## N1-Acetylspermidine

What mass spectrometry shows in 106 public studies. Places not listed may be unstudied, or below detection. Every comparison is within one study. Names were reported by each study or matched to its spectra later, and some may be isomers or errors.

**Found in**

* feces (Mus musculus): 12 studies
* feces (Homo sapiens): 10 studies
* blood plasma (Homo sapiens): 6 studies
* blood plasma (Mus musculus): 5 studies
* cultured cells (Escherichia coli): 4 studies
* stool (Homo sapiens): 4 studies
* cecal contents (Mus musculus): 4 studies
* feces (Rattus norvegicus): 3 studies
* feces (microbial community with Mus musculus): 3 studies
* urine (Homo sapiens): 2 studies
* blood serum (Homo sapiens): 2 studies
* cecum (Mus musculus): 2 studies
* liver (Mus musculus): 2 studies
* feces (microbial community with Homo sapiens): 2 studies
* cultured cells (Ampelomyces sp.): 1 study
* whole plant (Arabidopsis thaliana): 1 study
* whole animal (Caenorhabditis elegans): 1 study
* head (Drosophila melanogaster): 1 study
* cultured cells (Eggerthella lenta): 1 study
* cultured cells (Fusobacterium nucleatum): 1 study
* saliva (Homo sapiens): 1 study
* infant stool (Homo sapiens): 1 study
* Huh7 cells (Homo sapiens): 1 study
* RKO cells (Homo sapiens): 1 study
* MDA-MB-231 cells (Homo sapiens): 1 study
* A549 cells (Homo sapiens): 1 study
* A549 cells (Homo sapiens with Rickettsia parkeri): 1 study
* jejunum lumen (Homo sapiens): 1 study
* tibia (Homo sapiens): 1 study
* blood (Homo sapiens): 1 study
* SNU-668 cells (Homo sapiens): 1 study
* thyroid (Homo sapiens): 1 study
* fallopian tube epithelial cells (Homo sapiens): 1 study
* ovarian cancer cells (Homo sapiens): 1 study
* JHOC-5 cells (Homo sapiens): 1 study
* T cells (Homo sapiens): 1 study
* iPSC-derived microglia (Homo sapiens): 1 study
* vitreous humor (Homo sapiens): 1 study
* IMR-90 cells (Homo sapiens): 1 study
* cecal contents (Mesocricetus auratus): 1 study
* duodenum content (Mus musculus): 1 study
* small intestinal content (Mus musculus): 1 study
* placenta (Mus musculus): 1 study
* T cells (Mus musculus): 1 study
* esophagus (Mus musculus): 1 study
* bone marrow (Mus musculus): 1 study
* feces (Mus musculus with Bacteroides acidifaciens): 1 study
* feces (Mus musculus with Clostridia): 1 study
* feces (Mus musculus with Escherichia coli): 1 study
* blood plasma (Mus musculus with Plasmodium chabaudi): 1 study
* spleen (Mus musculus): 1 study
* lung (Mus musculus): 1 study
* skeletal muscle (upper arm) (Mus musculus): 1 study
* 4T1 cells (Mus musculus): 1 study
* cecum (Mus musculus with microbial community): 1 study
* kidney (Mus musculus): 1 study
* stomach contents (Mus musculus): 1 study
* proximal small intestine contents (Mus musculus): 1 study
* mid small intestine contents (Mus musculus): 1 study
* distal small intestine contents (Mus musculus): 1 study
* colon contents (Mus musculus): 1 study
* gastrocnemius muscle (Mus musculus): 1 study
* cerebral cortex (Mus musculus): 1 study
* 3T3-L1 cells (Mus musculus): 1 study
* brain (Mus musculus): 1 study
* CD4+ T cells (Mus musculus): 1 study
* portal vein plasma (Mus musculus): 1 study
* large intestine lumen (Mus sp.): 1 study
* rumen fluid (Ovis aries): 1 study
* cultured cells (Penicillium sp.): 1 study
* red blood cells (Plasmodium falciparum with Homo sapiens): 1 study
* cultured cells (Porphyromonas gingivalis): 1 study
* cecum (Rattus norvegicus): 1 study
* blood plasma (Rattus norvegicus): 1 study
* hippocampus (Rattus norvegicus): 1 study
* cortex (Rattus norvegicus): 1 study
* hypothalamus (Rattus norvegicus): 1 study
* gastrocnemius muscle (Rattus norvegicus): 1 study
* skeletal muscle (vastus lateralis) (Rattus norvegicus): 1 study
* heart (Rattus norvegicus): 1 study
* kidney (Rattus norvegicus): 1 study
* adrenal gland (Rattus norvegicus): 1 study
* colon (Rattus norvegicus): 1 study
* spleen (Rattus norvegicus): 1 study
* ovary (Rattus norvegicus): 1 study
* lung (Rattus norvegicus): 1 study
* small intestine (Rattus norvegicus): 1 study
* liver (Rattus norvegicus): 1 study
* brown adipose tissue (Rattus norvegicus): 1 study
* white adipose tissue (Rattus norvegicus): 1 study
* vena cava (Rattus norvegicus): 1 study
* blood serum (Rattus norvegicus): 1 study
* gut (microbial community with Mus musculus): 1 study
* small intestine contents (microbial community with Mus musculus): 1 study
* cecal contents (microbial community with Mus musculus): 1 study
* feces (microbial community with Canis lupus): 1 study
* feces (microbial community with Gorilla gorilla): 1 study
* feces (microbial community with Mandrillus sphinx): 1 study
* feces (microbial community with Nasua nasua): 1 study
* feces (microbial community with Ursus arctos): 1 study
* cultured cells (fungal symbiont): 1 study

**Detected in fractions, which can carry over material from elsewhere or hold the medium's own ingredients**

* culture medium (Caenorhabditis elegans): 1 study
* HT-29 cells, culture medium (Homo sapiens): 1 study
* Caco-2 cells, culture medium (Homo sapiens): 1 study
* cultured cells, culture medium (Veillonella parvula): 1 study

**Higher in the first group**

* mouse 3T3-L1 cells; MDI differentiation day 4 vs undifferentiated: quantified only in Day 4 (n=3)
* plasma of female NZO/HILtJ mice; Plasmodium chabaudi infection vs uninfected: 1.7× (n=10)
* serum of adults with cholelithiasis vs serum of adults; cholelithiasis with Liver-Gallbladder Damp-Heat syndrome vs healthy: 2.9× (n=28)
* cecal contents of C57BL/6 mice; DSS colitis (1.5% DSS for 5 days) vs control: 4.6× (n=5)
* cecal contents of BALB/c mice colonized with a 14-member synthetic human gut microbiota vs cecal contents of germ-free BALB/c mice; 14SM colonization vs germ-free, both on fiber-free diet: 2.4× (n=4)
* cecal contents of BALB/c mice colonized with a 14-member synthetic human gut microbiota vs cecal contents of germ-free BALB/c mice; 14SM colonization vs germ-free, both on fiber-rich diet: 6.3× (n=4)
* anaerobic liquid cultures of Eggerthella lenta (cells and medium); 48 h vs 6 h of growth in CHG-R medium: 1.9× (n=3)
* anaerobic liquid cultures of Eggerthella lenta (cells and medium); 48 h vs 6 h of growth in Gifu-R medium: 1.5× (n=3)
* anaerobic liquid cultures of Eggerthella lenta (cells and medium); 48 h vs 6 h of growth in Mega-R medium: 1.6× (n=3)
* feces of infants and young children; age 6 months vs birth: 6.1× (n=40)
* feces of infants and young children; age 24 months vs birth: 21× (n=40)
* gastrocnemius muscle of 4-month-old male C57BL/6J mice; 48 h fasting vs control: 2.3× (n=4)
* gastrocnemius muscle of 4-month-old male C57BL/6J mice; Lewis lung carcinoma tumor-bearing vs control: 2× (n=4)
* human JHOC5 ovarian cancer cells with doxycycline-inducible FDX2 knockout; FDX2 loss (doxycycline withdrawal for 5 days) vs FDX2 expressed (with doxycycline): 1.6× (n=4)
* spleen of mice; 9 Gy irradiation vs not irradiated, both iron-infused: 1.9× (n=5)
* urine of adults with cholelithiasis vs urine of adults; cholelithiasis with Liver-Gallbladder Damp-Heat syndrome vs healthy: 2.3× (n=28)

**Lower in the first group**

* in vitro differentiated CD4+ T cells from wild-type C57BL/6 mice; Th17 conditions vs no added cytokines, wild type: 1.9× (n=3)
* cecal contents of adult C57BL/6 mice; streptomycin treatment vs untreated: 2× (n=4)
* luminal contents of the cecum of C57BL/6 mice; amoxicillin vs vehicle: 1.8× (n=6)
* cecal contents of germ-free BALB/c mice; fiber-rich vs fiber-free diet, both germ-free: 2× (n=4)
* stool of healthy adult volunteers; exclusive enteral nutrition diet vs omnivore diet: 1.6× (n=10)
* galea homogenate supernatant from C57BL/6J mice with S. aureus craniotomy infection; day 14 vs day 3 post-infection: 1.9× (n=5)
* lower small intestine contents of adult C57BL/6 mice; streptomycin treatment vs untreated: 2.3× (n=4)